**C25H3.7, GST_C_6 domain-containing protein, Caenorhabditis elegans**

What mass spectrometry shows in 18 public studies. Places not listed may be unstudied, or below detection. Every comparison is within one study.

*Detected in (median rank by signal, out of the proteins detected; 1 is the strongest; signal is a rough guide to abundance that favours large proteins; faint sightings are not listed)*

- dauer larva | rank 1200 of 3100 (1 study)
- young adult | rank 2000 of 5200 (2 studies, 920 to 3100)
- larva | rank 1600 of 3300 (1 study)
- whole body | rank 2100 of 5100 (4 studies, 1500 to 3300)
- whole organism | rank 2100 of 4500 (4 studies, 2100 to 2900)
- whole animal | rank 2500 of 5000 (3 studies, 1500 to 2500)

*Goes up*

- adult day 10 vs adult day 1 — single whole adult Caenorhabditis elegans worms — 1.9× (n=10)
- adult day 5 vs adult day 1 — single whole adult Caenorhabditis elegans worms — 1.9× (n=11)
- GCN1 mutant vs wild type, young — polysome fraction of Caenorhabditis elegans — quantified only in GCN1 young (n=3)
- adult day 12 vs adult day 2, both control RNAi — whole adult Caenorhabditis elegans worms fed E. coli HT115 — 1.5× (n=5)

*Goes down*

- L3 larvae (exiting dauer) vs dauer larvae — whole daf-2(e1370) mutant Caenorhabditis elegans larvae — 2.4× (n=3)
- day 6 vs day 0, wild type — insoluble protein aggregates from Caenorhabditis elegans — 1.7× (n=3)

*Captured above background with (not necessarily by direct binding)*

- Hsp16.2 pull-down vs pre-immune serum control, at 20 °C — antiserum co-immunoprecipitations from lysate of mixed-stage Caenorhabditis elegans worms — 3.7× (n=3)
- Sip1 pull-down vs pre-immune serum control, at 37 °C — antiserum co-immunoprecipitations from lysate of mixed-stage Caenorhabditis elegans worms — 2.7× (n=3)

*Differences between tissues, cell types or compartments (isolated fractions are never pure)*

- gonad vs intestine, tissue pooled from five worms — Caenorhabditis elegans — 3.4× lower (n=4)